== Intracellular metabolite changes in human BT-474 breast cancer cells after 5 mM dimethylmalonate ==

Dimethylmalonate is a cell-permeable ester that is hydrolysed inside cells to malonate. Malonate is a classic competitive inhibitor of succinate dehydrogenase (respiratory Complex II). Here, BT-474 breast cancer cells received 5 mM dimethylmalonate or vehicle for 24 h, and intracellular polar metabolites were measured by targeted LC-MS.

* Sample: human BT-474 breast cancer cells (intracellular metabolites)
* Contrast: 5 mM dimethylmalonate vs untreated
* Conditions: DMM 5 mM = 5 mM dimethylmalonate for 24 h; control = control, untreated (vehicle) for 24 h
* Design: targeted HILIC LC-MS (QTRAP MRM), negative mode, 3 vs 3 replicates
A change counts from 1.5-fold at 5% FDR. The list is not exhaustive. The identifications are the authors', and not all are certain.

Of 82 compounds compared, 10 were higher and 5 lower in “DMM 5 mM” than in “control”.

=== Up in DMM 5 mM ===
* Malonic acid; 1300-fold, 3/3 agree
* Methylmalonic acid; 24-fold, 3/3 agree
* Succinic acid; 16-fold, 3/3 agree
* Succinic acid or Methylmalonic acid; 14-fold, 3/3 agree
* Glycerol 3-phosphate; 2.7-fold, 3/3 agree
* Glucono-1,5-lactone; 2.7-fold, 3/3 agree
* FAICAR; 2.6-fold, 3/3 agree
* Lactic acid; 2-fold, 3/3 agree
* Glucose 6-phosphate; 1.7-fold, 3/3 agree
* 3-Hydroxybutyric acid; 1.6-fold, 3/3 agree

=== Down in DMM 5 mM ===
* Oxaloacetic acid; 6.9-fold, 3/3 agree
* UDP-glucose; 2.2-fold, 3/3 agree
* Fumaric acid; 1.9-fold, 3/3 agree
* Malic acid; 1.8-fold, 3/3 agree
* O-Phosphoserine; 1.7-fold, 3/3 agree

Malonic acid accumulates enormously and succinic acid builds up, while fumarate, malate and oxaloacetate fall, which matches blockade of succinate dehydrogenase. Methylmalonic acid and succinic acid are isomers measured with overlapping transitions, so the methylmalonic acid rise may partly reflect succinate.